**Small molecules in Yunnan black tea (Camellia sinensis)**

Yunnan black tea (hong cha) is made from Camellia sinensis leaves that are withered, rolled and fully oxidised, which converts much of the leaf's catechins into larger pigments. The dry tea was extracted and analysed by liquid chromatography with tandem mass spectrometry, and compounds were named by matching fragment spectra to reference libraries.

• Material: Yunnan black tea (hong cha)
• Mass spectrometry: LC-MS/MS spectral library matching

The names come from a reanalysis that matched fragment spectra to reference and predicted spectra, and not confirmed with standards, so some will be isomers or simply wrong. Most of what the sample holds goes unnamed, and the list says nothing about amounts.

• Afzelechin
• Phenylalanine
• Theobromine
• Tryptophan
• Tyrosine

Afzelechin is a flavan-3-ol related to the tea catechins. Theobromine is a methylxanthine that tea leaves make as a precursor of caffeine. Caffeine itself and the major catechins are not among the named compounds, so the named set is a small and uneven sample of the tea's chemistry.